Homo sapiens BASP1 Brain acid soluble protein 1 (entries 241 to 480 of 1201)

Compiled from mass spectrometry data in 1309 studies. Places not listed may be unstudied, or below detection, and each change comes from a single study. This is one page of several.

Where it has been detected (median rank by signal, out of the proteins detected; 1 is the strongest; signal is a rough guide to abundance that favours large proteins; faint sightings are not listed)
kidney endothelial cells [#620 of 8500 (1 study)]
lymphoblastoid cells [#400 of 3600 (2 studies, 360 to 450)]
NT2 cells [#530 of 6100 (2 studies, 310 to 750)]
bone marrow mesenchymal stromal cells [#470 of 4800 (2 studies, 220 to 720)]
3D bone model [#400 of 3300 (1 study)]
meninges [#340 of 2400 (1 study)]
SKOV3-IP1 cells [#550 of 6300 (1 study)]
ARPE-19 cells [#560 of 6600 (2 studies, 240 to 880)]
pancreatic stellate cells [#360 of 2600 (2 studies, 210 to 500)]
Tig120 fibroblasts [#410 of 3500 (1 study)]
chorionic villi [#240 of 1100 (2 studies, 140 to 330)]
MM6 cells [#540 of 5900 (1 study)]
cardiac endothelial cells [#640 of 8400 (1 study)]
BEAS-2B cells [#350 of 2500 (3 studies, 100 to 500)]
nasal epithelium ALI culture (Homo sapiens with Severe acute respiratory syndrome coronavirus 2) [#460 of 4300 (1 study)]
THP-1 cells (Homo sapiens with Semliki Forest virus) [#500 of 4900 (1 study)]
saliva [#200 of 770 (9 studies, middle half 170 to 230)]
786-O cells [#260 of 1400 (2 studies, 220 to 310)]
dorsal subventricular zone [#200 of 770 (1 study)]
bronchoalveolar lavage fluid [#270 of 1400 (4 studies, 83 to 3100)]
menstrual blood-derived mesenchymal stem cells [#260 of 1300 (1 study)]
mitral valve [#310 of 1900 (2 studies, 250 to 370)]
MCF7 and T47D cells [#620 of 7400 (1 study)]
SCC13 cells [#480 of 4400 (1 study)]
adipose-derived stem cells [#400 of 3100 (1 study)]
SET-2 cells [#560 of 5900 (1 study)]
HSC-6 cells [#410 of 3200 (1 study)]
SU.86.86 cells [#660 of 7900 (1 study)]
fibroblastic foci [#390 of 2700 (1 study)]
iPSC-derived neural stem cells (Homo sapiens with Dengue virus) [#290 of 1500 (1 study)]
HFE cells [#310 of 1700 (1 study)]
pancreatic tumor [#540 of 5100 (4 studies, 490 to 680)]
iris [#400 of 2800 (1 study)]
glioblastoma [#530 of 4800 (6 studies, 78 to 2100)]
SKM-1 cells [#590 of 6000 (1 study)]
22Rv1 cells [#550 of 5100 (4 studies, 20 to 1100)]
epidermis of skin equivalent [#460 of 3700 (1 study)]
HPNE cells [#540 of 4900 (1 study)]
GAMG cells [#650 of 7000 (2 studies, 96 to 1200)]
MDA-MB-231 cells [#500 of 4100 (36 studies, middle half 320 to 880)]
placental villi [#440 of 3200 (1 study)]
brain parenchyma [#190 of 570 (1 study)]
cervical squamous cell carcinoma cells [#630 of 6300 (1 study)]
tonsil [#480 of 3600 (2 studies, 430 to 520)]
SK-N-BE(2)-C cells [#550 of 4700 (1 study)]
BT-474 cells [#630 of 6100 (3 studies, 410 to 1600)]
RPTEC/TERT1 cells [#470 of 3300 (2 studies, 450 to 480)]
foreskin fibroblasts [#440 of 3000 (3 studies, 420 to 530)]
brain capillary [#160 of 390 (1 study)]
placenta barrier model [#680 of 7000 (1 study)]
aortic smooth muscle cells [#590 of 5300 (1 study)]
placental villi (Homo sapiens with Zika virus) [#460 of 3200 (1 study)]
trophectoderm-like cells [#760 of 8600 (1 study)]
brain microvascular endothelial cells [#570 of 4900 (5 studies, 330 to 870)]
HUVEC [#640 of 6000 (7 studies, 37 to 4000)]
SiHa cells (Homo sapiens with Human papillomavirus type 16) [#520 of 3900 (1 study)]
ECRF24 cells [#480 of 3300 (1 study)]
HFF-1 cells (Homo sapiens with Human betaherpesvirus 5) [#590 of 5100 (1 study)]
JSQ-3 cells [#480 of 3300 (1 study)]
iPSC-derived neurons [#690 of 6800 (6 studies, 23 to 1200)]
pancreatic neuroendocrine neoplasm [#700 of 7000 (1 study)]
myoblasts (Homo sapiens with Zika virus) [#480 of 3300 (1 study)]
cardiac organoids [#620 of 5200 (2 studies, 140 to 1100)]
low-grade serous ovarian carcinoma cell lines [#640 of 5500 (1 study)]
circulating osteoprogenitor cells [#470 of 2900 (1 study)]
motor cortex [#480 of 3000 (1 study)]
OCI-Ly1 cells [#790 of 7900 (1 study)]
choroid plexus organoids [#700 of 6300 (1 study)]
high-grade glioma [#520 of 3500 (2 studies, 67 to 980)]
iPSC-derived cardiac cells [#740 of 6800 (1 study)]
A549 cells (Homo sapiens with Influenza A virus) [#760 of 7100 (4 studies, 170 to 1500)]
air-liquid interface bronchial epithelial cultures (Homo sapiens with Rhinovirus C) [#400 of 1900 (1 study)]
iPSC-derived neural stem cells (Homo sapiens with Zika virus) [#350 of 1500 (1 study)]
sputum [#280 of 960 (3 studies, 150 to 430)]
endometrial stromal cells [#320 of 1300 (1 study)]
umbilical artery [#200 of 500 (1 study)]
intracellular in epithelial cells (Pseudomonas aeruginosa with Homo sapiens) [#590 of 4200 (1 study)]
iPSC-derived neural stem cells [#360 of 1500 (1 study)]
lateral ganglionic eminence [#260 of 770 (1 study)]
HAP1 cells [#750 of 6700 (10 studies, middle half 720 to 860)]
NT2-D1 cells [#640 of 4800 (1 study)]
dentate gyrus [#650 of 4900 (1 study)]
pleura [#700 of 5500 (1 study)]
honeycomb cyst airway [#560 of 3500 (1 study)]
A673 cells [#730 of 5900 (2 studies, 690 to 770)]
HEK293 cells [#710 of 5500 (43 studies, middle half 510 to 1300)]
synovial membrane [#800 of 7000 (1 study)]
testicular peritubular cells [#480 of 2600 (2 studies, 420 to 550)]
PANC-1 and stellate cell co-culture [#450 of 2200 (1 study)]
HL-60 cells [#700 of 5400 (3 studies, 500 to 1900)]
ACHN cells [#560 of 3400 (1 study)]
MCF7 cells [#620 of 4100 (30 studies, middle half 300 to 1200)]
medulloblastoma tumor [#880 of 8300 (1 study)]
BJ-5ta cells [#780 of 6400 (1 study)]
HFFF-TERT fibroblasts (Homo sapiens with Human betaherpesvirus 5) [#810 of 7000 (2 studies, 300 to 1300)]
THP-1 macrophages [#610 of 4000 (10 studies, middle half 470 to 1100)]
monocyte-derived dendritic cells [#450 of 2100 (1 study)]
cytotrophoblast progenitor cells [#530 of 2900 (1 study)]
cerebellar white matter [#290 of 890 (1 study)]
amniotic fluid cells [#410 of 1800 (3 studies, 230 to 820)]
alveolar type 2 epithelial cells [#500 of 2600 (1 study)]
olfactory mucosa [#570 of 3300 (1 study)]
H4 cells [#710 of 5100 (1 study)]
carotid artery [#470 of 2200 (1 study)]
cerebral arteries [#210 of 430 (1 study)]
DKFZ-BT66 cells [#760 of 5700 (1 study)]
gingiva [#380 of 1400 (1 study)]
hESC-derived organoids [#850 of 7200 (1 study)]
endothelial colony forming cells [#920 of 8300 (1 study)]
2-cell embryo [#790 of 6100 (1 study)]
SQ20B cells [#580 of 3200 (1 study)]
sonicate fluid [#440 of 1900 (2 studies, 270 to 620)]
temporal cortex [#710 of 4800 (2 studies, 130 to 1300)]
neuroblastoma cells [#540 of 2700 (2 studies, 440 to 630)]
SH-SY5Y cells [#880 of 7300 (14 studies, middle half 710 to 1700)]
cerebrospinal fluid [#310 of 870 (23 studies, middle half 200 to 370)]
PC-3 cells [#840 of 6400 (7 studies, 310 to 2200)]
Caki-1 cells [#500 of 2300 (2 studies, 400 to 610)]
ES-2 cells [#730 of 4800 (1 study)]
coronary artery [#310 of 880 (1 study)]
drain fluid [#410 of 1500 (1 study)]
medial ganglionic eminence [#290 of 760 (1 study)]
143B cells [#710 of 4500 (1 study)]
infrarenal aorta [#520 of 2300 (1 study)]
MDA-MB-436 cells [#430 of 1600 (1 study)]
luminal progenitor cells [#820 of 5800 (1 study)]
SK-N-SH cells [#620 of 3300 (1 study)]
SNU-423 cells [#870 of 6600 (1 study)]
A549 cells (Homo sapiens with Influenza B virus) [#790 of 5300 (1 study)]
SNU-475 cells [#350 of 1000 (1 study)]
DKFZ-BT40 cells [#820 of 5600 (1 study)]
Flp-In 293 cells [#960 of 7700 (1 study)]
QBI-293 cells [#920 of 7000 (1 study)]
nasal mucosa [#540 of 2400 (2 studies, 530 to 560)]
differentiated SH-SY5Y cells [#400 of 1300 (1 study)]
SaOS-2 cells [#810 of 5400 (2 studies, 520 to 1100)]
SK-N-SH cells (Homo sapiens with Japanese encephalitis virus) [#620 of 3200 (1 study)]
peripheral blood mononuclear cells [#850 of 5900 (5 studies, 420 to 1100)]
MEG-01 cells [#950 of 7300 (2 studies, 670 to 1200)]
CD34+ hematopoietic stem/progenitor cells [#920 of 7000 (1 study)]
bone marrow stromal stem cells [#670 of 3700 (1 study)]
iPSC-derived myoblasts [#840 of 5700 (1 study)]
thyroid gland [#710 of 4000 (3 studies, 470 to 1500)]
buccal epithelial cells [#240 of 440 (1 study)]
SK-N-SH cells (Homo sapiens with West Nile virus) [#640 of 3200 (1 study)]
seminal vesicle [#490 of 1800 (1 study)]
Ishikawa cells [#840 of 5400 (2 studies, 240 to 1400)]
mobilized peripheral blood CD34+ cells [#1000 of 8300 (1 study)]
MCF10A cells [#670 of 3400 (11 studies, middle half 520 to 840)]
dental pulp [#340 of 870 (1 study)]
coronary artery endothelial cells [#800 of 4700 (3 studies, 350 to 3200)]
white blood cells [#530 of 2100 (2 studies, 340 to 730)]
fibroblasts (Homo sapiens with Murine respirovirus) [#1000 of 7300 (1 study)]
renal proximal tubular epithelial cells [#1000 of 7500 (1 study)]
HFF-1 cells (Homo sapiens with Monkeypox virus) [#650 of 3000 (1 study)]
mesangial cells [#980 of 6800 (1 study)]
HT-1080 cells [#840 of 5000 (5 studies, 500 to 1000)]
OKF6/TERT1 cells [#770 of 4100 (1 study)]
HLE-B3 cells [#820 of 4600 (1 study)]
stem cell-derived cardiomyocyte aggregates [#750 of 4000 (1 study)]
iPSC-derived microglia [#990 of 6700 (2 studies, 620 to 1300)]
skin dermal-epidermal junction [#370 of 920 (1 study)]
embryonic stem cells [#1000 of 7100 (6 studies, 320 to 2700)]
sperm [#780 of 4000 (7 studies, 53 to 2100)]
iPS cells [#710 of 3400 (5 studies, 130 to 800)]
tumor interstitial fluid [#460 of 1400 (2 studies, 320 to 600)]
dermal lymphatic endothelial cells [#840 of 4600 (1 study)]
paraganglioma [#730 of 3500 (1 study)]
renal proximal tubular epithelial cells (Homo sapiens with BK polyomavirus) [#1100 of 7500 (1 study)]
iPSC-derived cardiomyocyte differentiation culture [#820 of 4400 (1 study)]
SK-BR-3 cells [#830 of 4500 (2 studies, 660 to 1000)]
bile duct [#650 of 2800 (2 studies, 410 to 900)]
iPSC-derived astrocytes [#1000 of 6800 (4 studies, 85 to 2900)]
skeletal muscle myotubes [#740 of 3400 (2 studies, 240 to 1200)]
small airway [#650 of 2600 (1 study)]
trophoblast stem cells [#910 of 5200 (2 studies, 300 to 1500)]
urothelial cells [#1100 of 7500 (1 study)]
MM.1S cells [#960 of 5600 (8 studies, middle half 670 to 1600)]
mural thrombus [#530 of 1700 (1 study)]
gastric cancer cell lines [#1100 of 7500 (1 study)]
MOLM-13 cells [#1100 of 7600 (2 studies)]
293T cells (Homo sapiens with Severe acute respiratory syndrome coronavirus 2) [#1100 of 7600 (1 study)]
cardiac microtissue [#740 of 3300 (1 study)]
duodenum [#440 of 1200 (1 study)]
carotid atherosclerotic plaque [#710 of 3000 (2 studies, 480 to 930)]
PL-21 cells [#980 of 5700 (1 study)]
fibroblasts [#990 of 5700 (6 studies, 360 to 1100)]
keratinocytes [#840 of 4100 (4 studies, 430 to 1600)]
induced pluripotent stem cells [#1100 of 7000 (18 studies, middle half 930 to 2400)]
melanoma tumor [#700 of 2700 (1 study)]
liver sinusoidal endothelial cells [#1100 of 6800 (1 study)]
urothelial cells (Homo sapiens with BK polyomavirus) [#1200 of 7500 (1 study)]
anus [#690 of 2600 (1 study)]
iPSC-derived cardiomyocytes [#930 of 4600 (6 studies, 310 to 1300)]
breast cell lines [#660 of 2300 (1 study)]
muscle-tendon tissue [#760 of 3000 (1 study)]
HaCaT cells [#1200 of 7100 (4 studies, 600 to 3200)]
293T cells [#1200 of 7600 (1 study)]
UT-7 cells [#1100 of 5900 (1 study)]
brainstem organoids [#760 of 3000 (1 study)]
Caco-2 cells (Homo sapiens with Severe acute respiratory syndrome coronavirus 2) [#1000 of 5200 (3 studies, 710 to 1100)]
KBM-7 cells [#1200 of 7500 (1 study)]
ovarian tumor [#1200 of 7300 (3 studies, 800 to 2200)]
pancreatic stroma [#640 of 2000 (1 study)]
LN-18 cells [#680 of 2300 (1 study)]
pancreatic duct-like organoids [#1000 of 5200 (2 studies, 750 to 1300)]
A-498 cells [#1100 of 5300 (2 studies, 920 to 1200)]
BxPC-3 cells [#840 of 3300 (3 studies, 380 to 840)]
THP-1 macrophages (Homo sapiens with Vaccinia virus) [#1200 of 7200 (1 study)]
amnion [#670 of 2100 (1 study)]
NCI-H838 cells [#820 of 3100 (1 study)]
pancreatic tumor stroma [#640 of 1900 (1 study)]
germinal vesicle oocytes [#1100 of 6000 (1 study)]
myoblasts [#770 of 2700 (2 studies, 520 to 1000)]
HFFF-TERT fibroblasts (Homo sapiens with human cytomegalovirus) [#1100 of 5800 (1 study)]
surgical drain fluid [#620 of 1700 (1 study)]
meibomian gland carcinoma cells [#920 of 3800 (1 study)]
JHOC-5 cells [#1200 of 6900 (2 studies, 770 to 1700)]
bladder cancer cell lines [#1100 of 4900 (1 study)]
myospheres [#760 of 2500 (1 study)]
aqueous humor [#470 of 940 (4 studies, 430 to 500)]
MFM223 and MDA-MB-231 cells [#1300 of 6900 (1 study)]
2102Ep cells [#870 of 3200 (1 study)]
H1299 cells [#1300 of 7300 (3 studies, 1100 to 2200)]
HaCaT cells (Homo sapiens with Human alphaherpesvirus 1) [#1200 of 5800 (1 study)]
U1 cells (Homo sapiens with Human immunodeficiency virus 1) [#1200 of 6400 (1 study)]
liver metastasis [#1300 of 7000 (1 study)]
myotubes [#780 of 2500 (3 studies, 160 to 970)]
dental plaque (microbial community with Homo sapiens) [#780 of 2500 (1 study)]
peripheral blood AML blasts [#1200 of 5500 (1 study)]
U937 cells [#1200 of 5400 (6 studies, 710 to 2200)]
fibroblasts (Homo sapiens with Human betaherpesvirus 5) [#1300 of 6900 (1 study)]
oral squamous cell carcinoma [#1100 of 4600 (1 study)]
cortical plate [#820 of 2600 (1 study)]
ventricular zone [#820 of 2600 (1 study)]
KURAMOCHI cells [#1200 of 5100 (1 study)]
limbal epithelial stem cells [#1100 of 4100 (1 study)]
SCC61 cells [#950 of 3300 (1 study)]
SUM159PT cells [#1200 of 5600 (6 studies, 250 to 2100)]
colon [#1100 of 4400 (7 studies, 120 to 2500)]